## Cricetulus griseus I79_010774, RNA polymerase II-associated factor 1 homolog

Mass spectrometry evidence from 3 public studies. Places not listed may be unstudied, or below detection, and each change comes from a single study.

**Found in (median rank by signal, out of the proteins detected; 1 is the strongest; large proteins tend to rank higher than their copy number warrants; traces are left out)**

• CHO-K1GS cells [no. 910 of 4700 (1 study)]
• CHO-K1 cells [no. 1500 of 4400 (3 studies, 1400 to 1800)]

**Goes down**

• stationary phase (168 h) vs exponential growth phase (96 h), in non-antibody-producing CHO-K1GS cells grown in shake-flask culture: 1.8-fold (n=4)